RGS12 (Regulator of G-protein signaling 12) in Homo sapiens [O14924]

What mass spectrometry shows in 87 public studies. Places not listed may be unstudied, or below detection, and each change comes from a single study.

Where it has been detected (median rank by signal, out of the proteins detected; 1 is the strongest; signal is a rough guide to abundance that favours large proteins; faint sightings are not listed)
• substantia nigra; #1700 of 5200 (1 study)
• NT2-D1 cells; #1800 of 4800 (1 study)
• frontal cortex; #2100 of 5500 (2 studies, 2100 to 2200)
• entorhinal cortex; #2000 of 4800 (1 study)
• prefrontal cortex; #2700 of 8500 (1 study)
• brain; #2500 of 5500 (2 studies, 2400 to 2500)
• iPSC-derived neural cells; #3300 of 8300 (1 study)
• urothelial cells (Homo sapiens with BK polyomavirus); #3300 of 7500 (1 study)
• TT cells; #3500 of 8100 (1 study)
• NCI-H660 cells; #3800 of 9500 (1 study)
• urothelial cells; #3400 of 7500 (1 study)
• colon organoids; #3400 of 7500 (1 study)
• iPSC-derived microglia; #3200 of 6700 (2 studies, 3200 to 3300)
• perirhinal cortex; #2800 of 4900 (1 study)
• OVCAR-8 cells; #3200 of 6000 (1 study)
• hippocampus; #2900 of 5000 (2 studies, 2700 to 3200)
• induced neurons; #3700 of 8000 (2 studies, 3700 to 3800)
• CA1 region of hippocampus; #3100 of 5300 (1 study)
• renal proximal tubular epithelial cells; #3700 of 7500 (1 study)
• temporal cortex; #3000 of 4800 (2 studies, 2600 to 3500)
• 1321N1 cells; #4600 of 11000 (1 study)
• iPSC-derived dopaminergic neurons; #4200 of 8800 (1 study)
• cerebral cortex; #3400 of 5600 (3 studies, 3100 to 4300)
• umbilical vein endothelial cells; #3700 of 6500 (1 study)
• iPSC-derived neurons; #4100 of 7600 (2 studies, 3600 to 4600)
• white matter; #4000 of 6900 (1 study)
• skin organoid epidermis; #4000 of 7100 (1 study)
• iPSC-derived astrocytes (Homo sapiens with JC polyomavirus); #4200 of 7600 (1 study)
• medulloblastoma; #4500 of 8200 (1 study)
• pancreas; #3900 of 6200 (1 study)
• medulloblastoma tumor; #4600 of 8300 (1 study)
• HMy2.C1R cells; #4500 of 7700 (1 study)
• D283 Med cells; #5100 of 9600 (1 study)
• Jurkat cells; #4800 of 7700 (1 study)
• SK-MEL-28 cells; #5700 of 11000 (1 study)
• HepG2 cells; #5000 of 8200 (1 study)
• SH-SY5Y cells; #5300 of 8400 (3 studies, 5200 to 5800)
• glioblastoma; #5200 of 8300 (2 studies, 3600 to 6800)
• iPSC-derived neuronal cells; #5000 of 7600 (1 study)
• GSC456 glioblastoma stem cells; #4900 of 7000 (1 study)
• renal proximal tubular epithelial cells (Homo sapiens with BK polyomavirus); #5100 of 7500 (1 study)
• A2780 cells; #5100 of 7300 (1 study)
• neural stem cells; #5500 of 8400 (2 studies, 4200 to 6800)
• iPSC-derived macrophages; #5700 of 9100 (1 study)
• LS180 cells; #6400 of 11000 (1 study)
• blood outgrowth endothelial cells; #5700 of 8300 (1 study)
• Huh7 cells; #6400 of 10000 (2 studies, 6300 to 6500)
• endothelial colony forming cells; #5800 of 8300 (1 study)
• HCT116 cells; #6800 of 11000 (1 study)
• Merkel cell carcinoma xenograft tumor (Homo sapiens with Mus musculus); #7000 of 11000 (1 study)
• MDA-MB-468 cells; #7500 of 11000 (1 study)

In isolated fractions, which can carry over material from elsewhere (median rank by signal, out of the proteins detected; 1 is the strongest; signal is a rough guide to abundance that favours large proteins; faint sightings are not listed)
• iPSC-derived astrocytes, extracellular vesicles; #830 of 3600 (1 study)
• iPSC-derived astrocytes, extracellular vesicles (Homo sapiens with JC polyomavirus); #960 of 3600 (1 study)

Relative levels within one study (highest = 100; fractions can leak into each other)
• BT-549 cells 100, SUM185PE cells 72, MDA-MB-231 cells 70, HCC1599 cells 66, down to HCC2157 cells 44
• NALL-1 cells 100, KOPN-8 cells 94, MHH-CALL-4 cells 68, TMD5 cells 61, down to P12-ICHIKAWA cells 12
• TT cells 100, COR-L24 cells 11, SU.86.86 cells 2
• fractions of MDA-MB-231 cells: large extracellular vesicles 100, small extracellular vesicles 54, motile vesicles 50, blebbisomes 44

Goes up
• TGS1 knockdown vs control shRNA [human acute myeloid leukaemia cells]: 1.8-fold (n=3)
• cortical organoids (IDMA medium) vs undifferentiated iPSCs [10-week cortical organoids differentiated from human induced pluripotent stem cells vs human induced pluripotent stem cells (UCLiOO017-A-1 line)]: quantified only in IDMA organoid (n=3)
• cortical organoids (BrainPhys medium) vs undifferentiated iPSCs [10-week cortical organoids differentiated from human induced pluripotent stem cells vs human induced pluripotent stem cells (UCLiOO017-A-1 line)]: quantified only in BrainPhys organoid (n=3)
• MG132 (from 2 h after infection) vs no MG132, in vaccinia virus infection at 12 h [human HFFF-TERT fibroblasts]: 1.4-fold (n=3)
• day 1 vs day 0 of neuronal differentiation [H9 human embryonic stem cells differentiating into induced neurons by NGN2 induction]: 1.5-fold (n=2)
• day 2 vs day 0 of neuronal differentiation [H9 human embryonic stem cells differentiating into induced neurons by NGN2 induction]: 1.4-fold (n=2)
• day 4 vs day 0 of neuronal differentiation [H9 human embryonic stem cells differentiating into induced neurons by NGN2 induction]: 1.6-fold (n=2)
• day 6 vs day 0 of neuronal differentiation [H9 human embryonic stem cells differentiating into induced neurons by NGN2 induction]: 2.7-fold (n=2); this study has 3 more such comparisons
• day 7 of neuronal induction vs undifferentiated iPSCs [human iPSC-derived cells carrying doxycycline-inducible NGN2, cultured feeder-free]: 8.8-fold (n=3)
• day 14 of neuronal induction vs undifferentiated iPSCs [human iPSC-derived cells carrying doxycycline-inducible NGN2, cultured feeder-free]: 9.2-fold (n=3)
• day 17 of differentiation vs day 0 [human induced pluripotent stem cells differentiated into keratinocytes in culture]: 3-fold (n=5)
• day 3 of neuronal differentiation vs undifferentiated iPSCs [human KOLF2.1J iPSCs differentiated into neurons in culture]: 1.9-fold (n=5)
• day 7 of neuronal differentiation vs undifferentiated iPSCs [human KOLF2.1J iPSCs differentiated into neurons in culture]: 6-fold (n=5)
• day 10 of neuronal differentiation vs undifferentiated iPSCs [human KOLF2.1J iPSCs differentiated into neurons in culture]: 6.2-fold (n=5)
• day 14 of neuronal differentiation vs undifferentiated iPSCs [human KOLF2.1J iPSCs differentiated into neurons in culture]: 7.6-fold (n=5); this study has 2 more such comparisons
• differentiation day 3 (72 h) vs proliferating myoblasts (day -1) [immortalized human KM155C25 skeletal muscle satellite cells]: 1.8-fold (n=3)
• differentiation day 4 (96 h) vs proliferating myoblasts (day -1) [immortalized human KM155C25 skeletal muscle satellite cells]: 2.3-fold (n=3)
• day 15 of differentiation vs day 0, wild type [human LUHMES cells differentiated towards neurons in culture]: 5-fold (n=3)
• day 8 vs day 0 of neuronal induction, 2D culture [human ReNcell neural stem cells differentiated into neurons]: 1.5-fold (n=2)
• day 18 vs day 0 of neuronal induction, 2D culture [human ReNcell neural stem cells differentiated into neurons]: 1.5-fold (n=2)
• day 8 vs day 0 of neuronal induction, 3D culture [human ReNcell neural stem cells differentiated into neurons]: 1.4-fold (n=2)
• day 18 vs day 0 of neuronal induction, 3D culture [human ReNcell neural stem cells differentiated into neurons]: 1.5-fold (n=2)
• differentiated vs undifferentiated, wild type [human SH-SY5Y neuroblastoma cells]: 3.4-fold (n=3)

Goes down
• covalent PIN1 inhibitor CL71 vs DMSO [cultured human cells]: 1.4-fold (n=2)
• Torin plus ATR inhibitor vs Torin alone [cultured human cells (FamC set)]: 1.3-fold (n=4)
• FBL knockdown vs scrambled control, 96 h [cultured human cells]: 1.5-fold (n=3)
• invasive carcinoma vs FOXJ1-negative epithelium [laser-microdissected epithelial cells from human fallopian tube lesions and high-grade serous carcinoma]: 1.6-fold (n=6)
• 5 µM FRB44 vs untreated [patient-derived GNS166 glioma stem cells cultured as adherent neural stem cell cultures]: 2.8-fold (n=4)
• 5 µM FRB56 vs untreated [patient-derived GNS166 glioma stem cells cultured as adherent neural stem cell cultures]: 2.3-fold (n=4)
• narciclasine (24 h) vs DMSO [human HMC3 microglial cells]: 1.9-fold (n=3)
• Torin2 (24 h) vs DMSO [human HMC3 microglial cells]: 2.7-fold (n=3)
• PHD2 and GSTP1 double knockout vs control [human HT29 colorectal cancer cells]: 2.3-fold (n=3)
• Inflachromene (5 days) vs untreated [proliferative early-passage human IMR90 lung fibroblasts]: 3-fold (n=3)
• JC polyomavirus infection (day 21) vs mock infection [small extracellular vesicles from the supernatant of human iPSC-derived astrocytes]: 2.1-fold (n=4)
• JC polyomavirus infection (day 28) vs mock infection [small extracellular vesicles from the supernatant of human iPSC-derived astrocytes]: 2.8-fold (n=4)
• TNFα and IL-1β stimulation (14 days) vs unstimulated [small extracellular vesicles from the supernatant of human iPSC-derived astrocytes]: 2.1-fold (n=5)
• STARD7 shRNA knockdown vs control shRNA [human MCF7 breast cancer cells]: 1.7-fold (n=3)
• tamoxifen-resistant (TAMR) cells with 4-hydroxytamoxifen vs parental cells in normal medium [human MCF7 breast cancer cells]: quantified only in parental (n=3)
• 5 uM brequinar (24 h) vs DMSO [human PaTu-8988T pancreatic cancer cells]: 1.5-fold (n=3)
• fragile X syndrome vs control [neurons differentiated from human pluripotent stem cells]: quantified only in Control (n=4)
• differentiation for 10 days vs undifferentiated, wild type [human SH-SY5Y neuroblastoma cells]: 1.9-fold (n=3)

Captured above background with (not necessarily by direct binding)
• FLAG-RSK3 pull-down vs empty FLAG vector pull-down [anti-FLAG pull-downs from human 293GP cells]: quantified only in FLAG-RSK3 (n=3)

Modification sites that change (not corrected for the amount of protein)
• S107 phosphorylation (O14924): DYRK1A(WT)-SFB overexpression vs parental [human RPE-1 retinal pigment epithelial cells]: 1.3-fold lower (n=4)
• S1304 phosphorylation (O14924): 10% serum (10 min) vs untreated [human BT-474 cells]: 5-fold higher (n=4)
• S1304 phosphorylation (O14924): 10% serum (10 min) vs untreated [human HaCaT cells]: 18-fold higher (n=4)
• S16 phosphorylation (O14924): vvDD-IL2 vaccinia virus infection vs mock [human PANC-1 pancreatic carcinoma cells]: 1.5-fold lower (n=4)
• S172 phosphorylation (O14924): 10% serum (10 min) vs untreated [human BT-474 cells]: 2.1-fold higher (n=4)
• S172 phosphorylation (O14924): VEGFA (5 min) vs untreated [human coronary artery endothelial cells in culture]: 2.6-fold higher (n=4)
• S172 phosphorylation (O14924): VEGFA (15 min) vs untreated [human coronary artery endothelial cells in culture]: 2.5-fold higher (n=4)
• S172 phosphorylation (O14924): bFGF (50 ng/ml, 5 min) vs PBS, both with DMSO pretreatment [human D425 medulloblastoma cells]: 1.9-fold higher (n=3)
• S172 phosphorylation (O14924): bFGF (50 ng/ml, 5 min) vs PBS, both with Prostetin pretreatment [human D425 medulloblastoma cells]: 2.2-fold higher (n=3)
• S172 phosphorylation (O14924): 10% serum (10 min) vs untreated [human HaCaT cells]: 5.6-fold higher (n=4)
• S172 phosphorylation (O14924): 10% serum (10 min) vs untreated [human MIA PaCa-2 cells]: 1.9-fold higher (n=4)
• S172 phosphorylation (O14924): 8 days vs 0 min of differentiation [human pluripotent stem cells differentiating into cerebral organoids]: 1.8-fold higher (n=4)
• S195 phosphorylation (O14924): 10% serum (10 min) vs untreated [human BT-474 cells]: 1.6-fold higher (n=4)
• S195 phosphorylation (O14924): 10% serum (10 min) vs untreated [human DLD-1 cells]: 2.6-fold higher (n=4)
• S506 phosphorylation (O14924): 10% serum (10 min) vs untreated [human BT-474 cells]: 2.4-fold higher (n=4)
• S661 phosphorylation (O14924): DYRK1A(WT)-SFB overexpression vs parental [human RPE-1 retinal pigment epithelial cells]: 2.2-fold lower (n=4)
• S661 phosphorylation (O14924): kinase-dead DYRK1A(K188R)-SFB vs wild-type DYRK1A-SFB overexpression [human RPE-1 retinal pigment epithelial cells]: 3-fold higher (n=4)
• S671 phosphorylation (O14924): kinase-dead DYRK1A(K188R)-SFB vs wild-type DYRK1A-SFB overexpression [human RPE-1 retinal pigment epithelial cells]: 3.1-fold higher (n=4)
• S671 phosphorylation (O14924): 4 days vs 0 min of differentiation [human pluripotent stem cells differentiating into cerebral organoids]: 1.5-fold higher (n=4)
• S671 phosphorylation (O14924): 8 days vs 0 min of differentiation [human pluripotent stem cells differentiating into cerebral organoids]: 1.7-fold higher (n=4)
• S850 phosphorylation (O14924): 10% serum (10 min) vs untreated [human MIA PaCa-2 cells]: 150-fold lower (n=4)
• S850 phosphorylation (O14924): M2a (M-CSF, then IL-4 and IL-13) vs M1 (GM-CSF, then LPS and IFN-γ) [primary human monocyte-derived macrophages differentiated in vitro from blood CD14+ monocytes]: 3.8-fold higher (n=4)
• S850 phosphorylation (O14924): okadaic acid vs untreated [human retinal pigment epithelial cells]: 1.6-fold lower (n=3)
• S850 phosphorylation (O14924): 4 days vs 0 min of differentiation [human pluripotent stem cells differentiating into cerebral organoids]: 1.4-fold higher (n=4)
• S850 phosphorylation (O14924): 8 days vs 0 min of differentiation [human pluripotent stem cells differentiating into cerebral organoids]: 1.5-fold higher (n=4)